Pseudomonas aeruginosa Uncharacterized protein (PA5273) [Q9HTS7]

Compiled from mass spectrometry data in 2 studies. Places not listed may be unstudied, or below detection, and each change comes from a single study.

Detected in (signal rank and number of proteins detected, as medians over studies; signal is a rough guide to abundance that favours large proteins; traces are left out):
* cultured cells (Pseudomonas aeruginosa with Pseudomonas phage WCHPA-P1) — no. 1800 of 3400 (1 study)

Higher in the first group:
* carbenicillin (4 h) vs untreated 4 h control, in Pseudomonas aeruginosa clinical isolate LESB58 grown in cation-adjusted Mueller-Hinton broth: 3.2× (n=4)

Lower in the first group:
* hydrogen peroxide (2 h) vs untreated 2 h control, in Pseudomonas aeruginosa clinical isolate LESB58 grown in cation-adjusted Mueller-Hinton broth: 3.3× (n=4)